# Utp14 family protein (LDBPK_320150) in Leishmania donovani [E9BNC0]

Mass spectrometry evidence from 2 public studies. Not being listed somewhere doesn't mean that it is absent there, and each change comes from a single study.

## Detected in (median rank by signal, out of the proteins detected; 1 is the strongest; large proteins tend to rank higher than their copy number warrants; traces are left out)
axenic amastigotes  rank 520 of 2500 (1 study)
cultured cells  rank 1500 of 5800 (2 studies, 1200 to 1700)

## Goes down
Leishmania donovani ornithine decarboxylase deletion (del-odc) promastigotes; 48 h putrescine starvation vs putrescine-supplemented 0 h: 1.3x (n=3)